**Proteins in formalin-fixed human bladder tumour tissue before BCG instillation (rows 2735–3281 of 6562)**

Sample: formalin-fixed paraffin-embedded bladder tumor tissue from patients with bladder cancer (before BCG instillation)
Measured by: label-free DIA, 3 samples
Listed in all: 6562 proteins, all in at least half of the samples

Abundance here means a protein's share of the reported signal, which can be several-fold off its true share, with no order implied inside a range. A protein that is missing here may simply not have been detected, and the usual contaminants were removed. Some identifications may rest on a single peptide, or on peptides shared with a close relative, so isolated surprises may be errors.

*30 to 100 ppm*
Gene name	Protein name
A2ML1	Alpha-2-macroglobulin-like protein 1
AACS	Acetoacetyl-CoA synthetase
AAK1	AP2-associated protein kinase 1
AARSD1	Alanyl-tRNA editing protein Aarsd1
AASDHPPT	L-aminoadipate-semialdehyde dehydrogenase-phosphopantetheinyl transferase
ABCF2	ATP-binding cassette sub-family F member 2
ACSF2	Medium-chain acyl-CoA ligase ACSF2, mitochondrial
ACSS1	Acetyl-coenzyme A synthetase 2-like, mitochondrial
ADAM9	Disintegrin and metalloproteinase domain-containing protein 9
ADH1B	All-trans-retinol dehydrogenase [NAD(+)] ADH1B
ADSL	Adenylosuccinate lyase
AHR	Aryl hydrocarbon receptor
ALG2	Alpha-1,3/1,6-mannosyltransferase ALG2
ALG5	Dolichyl-phosphate beta-glucosyltransferase
ALOX15	Polyunsaturated fatty acid lipoxygenase ALOX15
AMPD2	AMP deaminase 2
APOBEC3B	DNA dC->dU-editing enzyme APOBEC-3B
APPL1	DCC-interacting protein 13-alpha
ARAP1	Arf-GAP with Rho-GAP domain, ANK repeat and PH domain-containing protein 1
ARGLU1	Arginine and glutamate-rich protein 1
ARHGAP4	Rho GTPase-activating protein 4
ARL6IP1	ADP-ribosylation factor-like protein 6-interacting protein 1
ARMC10	Armadillo repeat-containing protein 10
ASPM	Abnormal spindle-like microcephaly-associated protein
AUP1	Lipid droplet-regulating VLDL assembly factor AUP1
BAK1	Bcl-2 homologous antagonist/killer
BCLAF1	Bcl-2-associated transcription factor 1
BUD31	Protein BUD31 homolog
BZW2	eIF5-mimic protein 1
C1R	Complement C1r subcomponent
CAMK2D	Calcium/calmodulin-dependent protein kinase type II subunit delta
CAPRIN1	Caprin-1
CARM1	Histone-arginine methyltransferase CARM1
CASP3	Caspase-3
CASP7	Caspase-7
CCDC9	Coiled-coil domain-containing protein 9
CCS	Copper chaperone for superoxide dismutase
CDC73	Parafibromin
CENPF	Centromere protein F
CEPT1	Choline/ethanolaminephosphotransferase 1
CFI	Complement factor I
CHMP4C	Charged multivesicular body protein 4c
CHMP5	Charged multivesicular body protein 5
CHORDC1	Cysteine and histidine-rich domain-containing protein 1
CIAO2A	Cytosolic iron-sulfur assembly component 2A
CLCA4	Calcium-activated chloride channel regulator 4
CLTB	Clathrin light chain B
CMBL	Carboxymethylenebutenolidase homolog
CMC1	COX assembly mitochondrial protein homolog
CNIH4	Protein cornichon homolog 4
CNOT3	CCR4-NOT transcription complex subunit 3
COMMD5	COMM domain-containing protein 5
COPS2	COP9 signalosome complex subunit 2
COPS3	COP9 signalosome complex subunit 3
COPS4	COP9 signalosome complex subunit 4
COPS5	COP9 signalosome complex subunit 5
COPS6	COP9 signalosome complex subunit 6
COPS7A	COP9 signalosome complex subunit 7a
COQ10B	Coenzyme Q-binding protein COQ10 homolog B, mitochondrial
CORO7	Coronin-7
CPD	Carboxypeptidase D
CPSF2	Cleavage and polyadenylation specificity factor subunit 2
CRYBG1	Beta/gamma crystallin domain-containing protein 1
CSNK1D	Casein kinase I isoform delta
CST3	Cystatin-C
CYB5R2	NADH-cytochrome b5 reductase 2
CYGB	Cytoglobin
CZIB	CXXC motif containing zinc binding protein
DBR1	Lariat debranching enzyme
DCTN5	Dynactin subunit 5
DDX54	ATP-dependent RNA helicase DDX54
DHRS7B	Dehydrogenase/reductase SDR family member 7B
DNAJB2	DnaJ homolog subfamily B member 2
DNMT1	DNA (cytosine-5)-methyltransferase 1
DPM3	Dolichol-phosphate mannosyltransferase subunit 3
DYNC1LI1	Cytoplasmic dynein 1 light intermediate chain 1
ECPAS	Proteasome adapter and scaffold protein ECM29
EEA1	Early endosome antigen 1
EFEMP2	EGF-containing fibulin-like extracellular matrix protein 2
EFNB1	Ephrin-B1
EIF2B1	Translation initiation factor eIF2B subunit alpha
EMG1	Ribosomal RNA small subunit methyltransferase NEP1
ERG28	Ergosterol biosynthetic protein 28 homolog
EXOSC5	Exosome complex component RRP46
FABP3	Fatty acid-binding protein, heart
FAHD1	Oxaloacetate tautomerase FAHD1, mitochondrial
FBRSL1	Fibrosin-1-like protein
FBXO7	F-box only protein 7
FHAD1	Forkhead-associated domain-containing protein 1
FIP1L1	Pre-mRNA 3'-end-processing factor FIP1
FIS1	Mitochondrial fission 1 protein
FKBP9	Peptidyl-prolyl cis-trans isomerase FKBP9
FLRT3	Leucine-rich repeat transmembrane protein FLRT3
FUT3/FUT5	3-galactosyl-N-acetylglucosaminide 4-alpha-L-fucosyltransferase FUT3
FYTTD1	UAP56-interacting factor
GAN	Gigaxonin
GATM	Glycine amidinotransferase, mitochondrial
GGCX	Vitamin K-dependent gamma-carboxylase
GGT5	Glutathione hydrolase 5 proenzyme
GHDC	GH3 domain-containing protein
GK	Glycerol kinase
GLIPR2	Golgi-associated plant pathogenesis-related protein 1
GLYR1	Cytokine-like nuclear factor N-PAC
GMPR2	GMP reductase 2
GNAQ	Guanine nucleotide-binding protein G(q) subunit alpha
GOLT1B	Vesicle transport protein GOT1B
GPAA1	GPI-anchor transamidase component GPAA1
GPC1	Glypican-1
GRN	Progranulin
GSK3A	Glycogen synthase kinase-3 alpha
GSK3B	Glycogen synthase kinase-3 beta
GTF2F2	General transcription factor IIF subunit 2
H6PD	GDH/6PGL endoplasmic bifunctional protein
HDAC6	Protein deacetylase HDAC6
HMOX2	Heme oxygenase 2
HTATIP2	Protein HTATIP2
IAH1	Isoamyl acetate-hydrolyzing esterase 1 homolog
IBA57	Iron-sulfur cluster assembly factor IBA57, mitochondrial
ICMT	Protein-S-isoprenylcysteine O-methyltransferase
IDI1	Isopentenyl-diphosphate Delta-isomerase 1
IGFALS	Insulin-like growth factor-binding protein complex acid labile subunit
IGHV3-9/IGHV3-43D	Immunoglobulin heavy variable 3-9
IGKV1-6/IGKV1-12/IGKV1-39/…	Immunoglobulin kappa variable 1-6
INO80C	INO80 complex subunit C
IRF6	Interferon regulatory factor 6
ITGA2B	Integrin alpha-IIb
ITPR1	Inositol 1,4,5-trisphosphate-gated calcium channel ITPR1
KIF2A	Kinesin-like protein KIF2A
KYAT3	Kynurenine--oxoglutarate transaminase 3
LACTB	Serine beta-lactamase-like protein LACTB, mitochondrial
LACTB2	Endoribonuclease LACTB2
LAMTOR2	Ragulator complex protein LAMTOR2
LCLAT1	Lysocardiolipin acyltransferase 1
LGALS4	Galectin-4
LIMS1	LIM and senescent cell antigen-like-containing domain protein 1
LLGL2	LLGL scribble cell polarity complex component 2
LMOD1	Leiomodin-1
LSG1	Large subunit GTPase 1 homolog
LSM6	U6 snRNA-associated Sm-like protein LSm6
LSM8	U6 snRNA-associated Sm-like protein LSm8
LSP1	Lymphocyte-specific protein 1
LSR	Lipolysis-stimulated lipoprotein receptor
LYN	Tyrosine-protein kinase Lyn
MACROD1	ADP-ribose glycohydrolase MACROD1
MAN1A1	Mannosyl-oligosaccharide 1,2-alpha-mannosidase IA
MAP2K3	Dual specificity mitogen-activated protein kinase kinase 3
MAPK1IP1L	MAPK-interacting and spindle-stabilizing protein-like
MBD2	Methyl-CpG-binding domain protein 2
METTL26	Methyltransferase-like 26
MFN2	Mitofusin-2
MINK1	Misshapen-like kinase 1
MMP7	Matrilysin
MON2	Protein MON2 homolog
MROH1	Maestro heat-like repeat-containing protein family member 1
MRPL18	Large ribosomal subunit protein uL18m
MRPL20	Large ribosomal subunit protein bL20m
MRPL9	Large ribosomal subunit protein bL9m
MRPS17	Small ribosomal subunit protein uS17m
MRPS24	Small ribosomal subunit protein uS3m
MRPS33	Small ribosomal subunit protein mS33
MRPS6	Small ribosomal subunit protein bS6m
MT-ND3	NADH-ubiquinone oxidoreductase chain 3
MTFP1	Mitochondrial fission process protein 1
MTX2	Metaxin-2
MVD	Diphosphomevalonate decarboxylase
MYCBP	c-Myc-binding protein
NAA10	N-alpha-acetyltransferase 10
NAA50	N-alpha-acetyltransferase 50
NAGLU	Alpha-N-acetylglucosaminidase
NBN	Nibrin
NCK1	SH2/SH3 adapter protein NCK1
NDUFB7	NADH dehydrogenase [ubiquinone] 1 beta subcomplex subunit 7
NDUFS4	NADH dehydrogenase [ubiquinone] iron-sulfur protein 4, mitochondrial
NELFB	Negative elongation factor B
NELFCD	Negative elongation factor C/D
NFYB	Nuclear transcription factor Y subunit beta
NHLRC2	NHL repeat-containing protein 2
NIFK	MKI67 FHA domain-interacting nucleolar phosphoprotein
NMD3	60S ribosomal export protein NMD3
NPC2	NPC intracellular cholesterol transporter 2
NRDC	Nardilysin
NT5DC2	5'-nucleotidase domain-containing protein 2
NUP107	Nuclear pore complex protein Nup107
NUP35	Nucleoporin NUP35
NUP37	Nucleoporin Nup37
NUP98	Nuclear pore complex protein Nup98-Nup96
OAS1	2'-5'-oligoadenylate synthase 1
OSBPL9	Oxysterol-binding protein-related protein 9
PAAF1	Proteasomal ATPase-associated factor 1
PABPC4L	Polyadenylate-binding protein 4-like
PACSIN2	Protein kinase C and casein kinase substrate in neurons protein 2
PAIP2	Polyadenylate-binding protein-interacting protein 2
PAPSS1	Bifunctional 3'-phosphoadenosine 5'-phosphosulfate synthase 1
PARP12	Protein mono-ADP-ribosyltransferase PARP12
PDPR	Pyruvate dehydrogenase phosphatase regulatory subunit, mitochondrial
PGLYRP1	Peptidoglycan recognition protein 1
PGM3	Phosphoacetylglucosamine mutase
PHF5A	PHD finger-like domain-containing protein 5A
PI4K2A	Phosphatidylinositol 4-kinase type 2-alpha
PIR	Pirin
PLA2G4A	Cytosolic phospholipase A2
PLGRKT	Plasminogen receptor (KT)
PLSCR1	Phospholipid scramblase 1
PLTP	Phospholipid transfer protein
PMPCA	Mitochondrial-processing peptidase subunit alpha
PNKP	Bifunctional polynucleotide phosphatase/kinase
PODXL	Podocalyxin
POFUT1	GDP-fucose protein O-fucosyltransferase 1
POLR2A	DNA-directed RNA polymerase II subunit RPB1
PPT1	Palmitoyl-protein thioesterase 1
PRKACB	cAMP-dependent protein kinase catalytic subunit beta
PRKD2	Serine/threonine-protein kinase D2
PRMT5	Protein arginine N-methyltransferase 5
PTGDS	Prostaglandin-H2 D-isomerase
PTPN23	Tyrosine-protein phosphatase non-receptor type 23
QRICH1	Transcriptional regulator QRICH1
QSOX1	Sulfhydryl oxidase 1
RAB3D	Ras-related protein Rab-3D
RAB6C	Ras-related protein Rab-6C
RANBP2	E3 SUMO-protein ligase RanBP2
RBBP9	Serine hydrolase RBBP9
RBM22	Pre-mRNA-splicing factor RBM22
RBMXL1	RNA binding motif protein, X-linked-like-1
RBX1	E3 ubiquitin-protein ligase RBX1
RELCH	RAB11-binding protein RELCH
RER1	Protein RER1
RHOT1	Mitochondrial Rho GTPase 1
RIMOC1	RAB7A-interacting MON1-CCZ1 complex subunit 1
RNASEH2C	Ribonuclease H2 subunit C
RP2	Protein XRP2
RPL36AL	Ribosomal protein eL42-like
RPL37	Large ribosomal subunit protein eL37
RPP30	Ribonuclease P protein subunit p30
RRM2	Ribonucleoside-diphosphate reductase subunit M2
RRP9	U3 small nucleolar RNA-interacting protein 2
SCAF1	Splicing factor, arginine/serine-rich 19
SCAMP2	Secretory carrier-associated membrane protein 2
SCYL1	N-terminal kinase-like protein
SCYL2	SCY1-like protein 2
SDC4	Syndecan-4
SDHC	Succinate dehydrogenase cytochrome b560 subunit, mitochondrial
SEC11C	Signal peptidase complex catalytic subunit SEC11C
SEPTIN10	Septin-10
SH3KBP1	SH3 domain-containing kinase-binding protein 1
SHMT1	Serine hydroxymethyltransferase, cytosolic
SIAE	Sialate O-acetylesterase
SKIC2	Superkiller complex protein 2
SLC49A4	Solute carrier family 49 member 4
SMIM5	Small integral membrane protein 5
SMS	Spermine synthase
SORL1	Sortilin-related receptor
SPAG9	C-Jun-amino-terminal kinase-interacting protein 4
SPG21	Maspardin
SREK1	Splicing regulatory glutamine/lysine-rich protein 1
SRGN	Serglycin
STAT6	Signal transducer and activator of transcription 6
STK3	Serine/threonine-protein kinase 3
STX4	Syntaxin-4
TBL3	Transducin beta-like protein 3
TBXAS1	Thromboxane-A synthase
TCAF2	TRPM8 channel-associated factor 2
TEX10	Testis-expressed protein 10
THOC3	THO complex subunit 3
THOC6	THO complex subunit 6
TK1	Thymidine kinase, cytosolic
TK2	Thymidine kinase 2, mitochondrial
TM7SF2	Delta(14)-sterol reductase TM7SF2
TMEM11	Transmembrane protein 11, mitochondrial
TMEM14C	Transmembrane protein 14C
TMEM160	Transmembrane protein 160
TMEM167A	Protein kish-A
TMEM70	Transmembrane protein 70, mitochondrial
TMX3	Protein disulfide-isomerase TMX3
TOM1L2	TOM1-like protein 2
TOMM5	Mitochondrial import receptor subunit TOM5 homolog
TPMT	Thiopurine S-methyltransferase
TRIM21	E3 ubiquitin-protein ligase TRIM21
TXNIP	Thioredoxin-interacting protein
UBE2D1	Ubiquitin-conjugating enzyme E2 D1
UBE2E1	Ubiquitin-conjugating enzyme E2 E1
UBE4A	Ubiquitin conjugation factor E4 A
UBTF	Nucleolar transcription factor 1
UBXN7	UBX domain-containing protein 7
UCHL1	Ubiquitin carboxyl-terminal hydrolase isozyme L1
UNC119B	Protein unc-119 homolog B
VAMP7	Vesicle-associated membrane protein 7
VPS16	Vacuolar protein sorting-associated protein 16 homolog
VPS36	Vacuolar protein-sorting-associated protein 36
VPS37B	Vacuolar protein sorting-associated protein 37B
WAS	Actin nucleation-promoting factor WAS
WASH3P/WASH2P	Putative WAS protein family homolog 3
WBP11	WW domain-binding protein 11
WIPF1	WAS/WASL-interacting protein family member 1
XPO4	Exportin-4
XRCC1	DNA repair protein XRCC1
YARS2	Tyrosine--tRNA ligase, mitochondrial
YTHDF3	YTH domain-containing family protein 3
ZNF706	Zinc finger protein 706

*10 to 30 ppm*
Symbol	Name
ACAD8	Isobutyryl-CoA dehydrogenase, mitochondrial
ACADSB	Short/branched chain specific acyl-CoA dehydrogenase, mitochondrial
ACYP2	Acylphosphatase-2
ADGRF1	Adhesion G-protein coupled receptor F1
ADI1	Acireductone dioxygenase
AGO2	Protein argonaute-2
AGPAT1	1-acyl-sn-glycerol-3-phosphate acyltransferase alpha
AKT1S1	Proline-rich AKT1 substrate 1
ALDH1B1	Aldehyde dehydrogenase X, mitochondrial
ALG3	Dol-P-Man:Man(5)GlcNAc(2)-PP-Dol alpha-1,3-mannosyltransferase
ANKHD1	Ankyrin repeat and KH domain-containing protein 1
AP3S2	AP-3 complex subunit sigma-2
ARL6IP6	ADP-ribosylation factor-like protein 6-interacting protein 6
ATG7	Ubiquitin-like modifier-activating enzyme ATG7
ATP6V0A1	V-type proton ATPase 116 kDa subunit a 1
ATP6V0C	V-type proton ATPase 16 kDa proteolipid subunit c
BABAM2	BRISC and BRCA1-A complex member 2
BAIAP2	BAR/IMD domain-containing adapter protein 2
BCCIP	BRCA2 and CDKN1A-interacting protein
BIRC6	Dual E2 ubiquitin-conjugating enzyme/E3 ubiquitin-protein ligase BIRC6
BNIP1	Vesicle transport protein SEC20
BPNT2	Golgi-resident adenosine 3',5'-bisphosphate 3'-phosphatase
BTD	Biotinidase
C1QA	Complement C1q subcomponent subunit A
CAPN5	Calpain-5
CBX8	Chromobox protein homolog 8
CD2BP2	CD2 antigen cytoplasmic tail-binding protein 2
CD40	Tumor necrosis factor receptor superfamily member 5
CDV3	Protein CDV3 homolog
CGGBP1	CGG triplet repeat-binding protein 1
CHI3L1	Chitinase-3-like protein 1
CHRAC1	Chromatin accessibility complex protein 1
CIAO1	Probable cytosolic iron-sulfur protein assembly protein CIAO1
CKAP5	Cytoskeleton-associated protein 5
COG4	Conserved oligomeric Golgi complex subunit 4
COMTD1	Catechol O-methyltransferase domain-containing protein 1
CORO2A	Coronin-2A
COX7A2L	Cytochrome c oxidase subunit 7A2-like, mitochondrial
CPQ	Carboxypeptidase Q
CPSF4	Cleavage and polyadenylation specificity factor subunit 4
CREB1	Cyclic AMP-responsive element-binding protein 1
CRTAP	Cartilage-associated protein
CSTF1	Cleavage stimulation factor subunit 1
CWC25	Pre-mRNA-splicing factor CWC25 homolog
CWF19L1	CWF19-like protein 1
CXorf38	Uncharacterized protein CXorf38
DBT	Lipoamide acyltransferase component of branched-chain alpha-keto acid dehydrogenase complex, mitochondrial
DDX49	Probable ATP-dependent RNA helicase DDX49
DHX16	Pre-mRNA-splicing factor ATP-dependent RNA helicase DHX16
DHX57	Putative ATP-dependent RNA helicase DHX57
DMTN	Dematin
DNAJC16	DnaJ homolog subfamily C member 16
DNAJC19	Mitochondrial import inner membrane translocase subunit TIM14
DRG2	Developmentally-regulated GTP-binding protein 2
DUOX1	Dual oxidase 1
EEFSEC	Selenocysteine-specific elongation factor
EGFR	Epidermal growth factor receptor
ENDOD1	Endonuclease domain-containing 1 protein
EOGT	EGF domain-specific O-linked N-acetylglucosamine transferase
EPN1	Epsin-1
ERAP2	Endoplasmic reticulum aminopeptidase 2
ERGIC1	Endoplasmic reticulum-Golgi intermediate compartment protein 1
ERI3	ERI1 exoribonuclease 3
EXOC2	Exocyst complex component 2
EXOC7	Exocyst complex component 7
FAHD2A	Oxaloacetate tautomerase FAHD2A, mitochondrial
FAM50A	Protein FAM50A
FCGR1A	High affinity immunoglobulin gamma Fc receptor I
FCGR2A	Low affinity immunoglobulin gamma Fc region receptor II-a
FECH	Ferrochelatase, mitochondrial
FERMT1	Fermitin family homolog 1
FIBP	Acidic fibroblast growth factor intracellular-binding protein
FMOD	Fibromodulin
GAK	Cyclin-G-associated kinase
GCDH	Glutaryl-CoA dehydrogenase, mitochondrial
GDF15	Growth/differentiation factor 15
GEMIN7	Gem-associated protein 7
GHITM	Growth hormone-inducible transmembrane protein
GIT1	ARF GTPase-activating protein GIT1
GLRX5	Glutaredoxin-related protein 5, mitochondrial
GNL3	Guanine nucleotide-binding protein-like 3
GOLGA7	Golgin subfamily A member 7
GOLM1	Golgi membrane protein 1
GPR89A/GPR89B	Golgi pH regulator A
GTPBP6	Putative GTP-binding protein 6
HAT1	Histone acetyltransferase type B catalytic subunit
HDHD2	Haloacid dehalogenase-like hydrolase domain-containing protein 2
HLA-DPA1	HLA class II histocompatibility antigen, DP alpha 1 chain
HOOK3	Protein Hook homolog 3
HTRA1	Serine protease HTRA1
IFITM1	Interferon-induced transmembrane protein 1
IGHV5-10-1	Immunoglobulin heavy variable 5-10-1
IGKV1-27/IGKV1-8/IGKV1-9	Immunoglobulin kappa variable 1-27
IGKV3D-15	Immunoglobulin kappa variable 3D-15
IL18	Interleukin-18
IRF2BP2	Interferon regulatory factor 2-binding protein 2
IWS1	Protein IWS1 homolog
KCNAB1	Voltage-gated potassium channel subunit beta-1
KDM1A	Lysine-specific histone demethylase 1A
KIF13B	Kinesin-like protein KIF13B
KLHDC7A	Kelch domain-containing protein 7A
LAS1L	Ribosomal biogenesis protein LAS1L
LEMD3	Inner nuclear membrane protein Man1
LIG3	DNA ligase 3
LPCAT2	Lysophosphatidylcholine acyltransferase 2
LUC7L	Putative RNA-binding protein Luc7-like 1
LYRM2	LYR motif-containing protein 2
MAIP1	m-AAA protease-interacting protein 1, mitochondrial
MAP2K1	Dual specificity mitogen-activated protein kinase kinase 1
MAPK13	Mitogen-activated protein kinase 13
MCMBP	Mini-chromosome maintenance complex-binding protein
MDP1	Magnesium-dependent phosphatase 1
MED16	Mediator of RNA polymerase II transcription subunit 16
MED30	Mediator of RNA polymerase II transcription subunit 30
MESD	LRP chaperone MESD
MGMT	Methylated-DNA--protein-cysteine methyltransferase
MICOS10	MICOS complex subunit MIC10
MOV10	Helicase MOV-10
MPC2	Mitochondrial pyruvate carrier 2
MPZL2	Myelin protein zero-like protein 2
MRGPRF	Mas-related G-protein coupled receptor member F
MRPL2	Large ribosomal subunit protein uL2m
MRPL55	Large ribosomal subunit protein mL55
MRPS10	Small ribosomal subunit protein uS10m
MRPS34	Small ribosomal subunit protein mS34
MTHFD2	Bifunctional methylenetetrahydrofolate dehydrogenase/cyclohydrolase, mitochondrial
MYO1B	Unconventional myosin-Ib
MYO1E	Unconventional myosin-Ie
NACC1	Nucleus accumbens-associated protein 1
NARS2	Asparaginyl-tRNA synthetase
NAT1	Arylamine N-acetyltransferase 1
NAT14	Probable N-acetyltransferase 14
NCF2	Neutrophil cytosol factor 2
NDUFAB1	Acyl carrier protein, mitochondrial
NDUFAF2	NADH dehydrogenase [ubiquinone] 1 alpha subcomplex assembly factor 2
NECAP1	Adaptin ear-binding coat-associated protein 1
NEU1	Sialidase-1
NFS1	Cysteine desulfurase
NHSL3	NHS-like protein 3
NISCH	Nischarin
NME2P1	Putative nucleoside diphosphate kinase
NR2F2	COUP transcription factor 2
NUBP1	Cytosolic Fe-S cluster assembly factor NUBP1
NUP58	Nucleoporin p58/p45
NUP62	Nuclear pore glycoprotein p62
OLFML3	Olfactomedin-like protein 3
OPLAH	5-oxoprolinase
OSBP2	Oxysterol-binding protein 2
OSBPL2	Oxysterol-binding protein-related protein 2
OTUD6B	Deubiquitinase OTUD6B
P3H1	Prolyl 3-hydroxylase 1
PARG	Poly(ADP-ribose) glycohydrolase
PCCA	Propionyl-CoA carboxylase alpha chain, mitochondrial
PCOLCE	Procollagen C-endopeptidase enhancer 1
PES1	Pescadillo homolog
PHC2	Polyhomeotic-like protein 2
PHF6	PHD finger protein 6
PIGU	GPI-anchor transamidase component PIGU
PLEK	Pleckstrin
PLEKHA2	Pleckstrin homology domain-containing family A member 2
PLIN4	Perilipin-4
PLS1	Plastin-1
PLXNB2	Plexin-B2
PNPO	Pyridoxine-5'-phosphate oxidase
POLR2F	DNA-directed RNA polymerases I, II, and III subunit RPABC2
POLR2L	DNA-directed RNA polymerases I, II, and III subunit RPABC5
PPAT	Amidophosphoribosyltransferase
PPIL3	Peptidyl-prolyl cis-trans isomerase-like 3
PPOX	Protoporphyrinogen oxidase
PPP4R1	Serine/threonine-protein phosphatase 4 regulatory subunit 1
PPP5C	Serine/threonine-protein phosphatase 5
PPP6R3	Serine/threonine-protein phosphatase 6 regulatory subunit 3
PRP4K	Serine/threonine-protein kinase PRP4 homolog
PRRC2C	Protein PRRC2C
PSME3IP1	PSME3-interacting protein
PTER	N-acetyltaurine hydrolase
PTP4A2	Protein tyrosine phosphatase type IVA 2
PTTG1IP	Pituitary tumor-transforming gene 1 protein-interacting protein
PTX3	Pentraxin-related protein PTX3
QNG1	Queuosine 5'-phosphate N-glycosylase/hydrolase
RAB31	Ras-related protein Rab-31
RAB35	Ras-related protein Rab-35
RABGGTA	Geranylgeranyl transferase type-2 subunit alpha
RABL3	Rab-like protein 3
RBM42	RNA-binding protein 42
RBMS1	RNA-binding motif, single-stranded-interacting protein 1
RBP4	Retinol-binding protein 4
RGL2	Ral guanine nucleotide dissociation stimulator-like 2
RIDA	2-iminobutanoate/2-iminopropanoate deaminase
RMDN1	Regulator of microtubule dynamics protein 1
RNF126	E3 ubiquitin-protein ligase RNF126
RNF20	E3 ubiquitin-protein ligase BRE1A
RPF2	Ribosome production factor 2 homolog
RPL7L1	Ribosomal protein uL30-like
RRAGC	Ras-related GTP-binding protein C
SART1	U4/U6.U5 tri-snRNP-associated protein 1
SEC16A	Protein transport protein Sec16A
SETD3	Actin-histidine N-methyltransferase
SIRT2	NAD-dependent protein deacetylase sirtuin-2
SKIC8	Superkiller complex protein 8
SLC15A4	Solute carrier family 15 member 4
SLC27A3	Long-chain fatty acid transport protein 3
SLC2A3/SLC2A14	Solute carrier family 2, facilitated glucose transporter member 3
SNAPIN	SNARE-associated protein Snapin
SNTB1	Beta-1-syntrophin
SPATS2L	SPATS2-like protein
SPN	Leukosialin
SRSF5	Serine/arginine-rich splicing factor 5
STING1	Stimulator of interferon genes protein
STRN4	Striatin-4
STX16	Syntaxin-16
STX3	Syntaxin-3
STXBP3	Syntaxin-binding protein 3
SUPT5H	Transcription elongation factor SPT5
SUPV3L1	ATP-dependent RNA helicase SUPV3L1, mitochondrial
SWAP70	Switch-associated protein 70
SYMPK	Symplekin
TARS2	Threonine--tRNA ligase, mitochondrial
TEX264	Testis-expressed protein 264
THOP1	Thimet oligopeptidase
TIGAR	Fructose-2,6-bisphosphatase TIGAR
TIMM9	Mitochondrial import inner membrane translocase subunit Tim9
TMC4	Voltage-gated chloride channel TMC4
TMEM179B	Transmembrane protein 179B
TMPPE	Transmembrane protein with metallophosphoesterase domain
TMX4	Thioredoxin-related transmembrane protein 4
TNPO3	Transportin-3
TOR1A	Torsin-1A
TOR1B	Torsin-1B
TRAPPC2/TRAPPC2B	Trafficking protein particle complex subunit 2
TRAPPC2L	Trafficking protein particle complex subunit 2-like protein
TRIM26	Tripartite motif-containing protein 26
TSPAN1	Tetraspanin-1
TSR1	Pre-rRNA-processing protein TSR1 homolog
TXLNA	Alpha-taxilin
UBAC1	Ubiquitin-associated domain-containing protein 1
UBE3C	Ubiquitin-protein ligase E3C
UBQLN4	Ubiquilin-4
USP15	Ubiquitin carboxyl-terminal hydrolase 15
VPS18	Vacuolar protein sorting-associated protein 18 homolog
VPS35L	VPS35 endosomal protein-sorting factor-like
VPS52	Vacuolar protein sorting-associated protein 52 homolog
VTI1B	Vesicle transport through interaction with t-SNAREs homolog 1B
WAPL	Wings apart-like protein homolog
WASHC5	WASH complex subunit 5
WDR11	WD repeat-containing protein 11
YBX3	Y-box-binding protein 3
ZC3H11A	Zinc finger CCCH domain-containing protein 11A
ZNRD2	Protein ZNRD2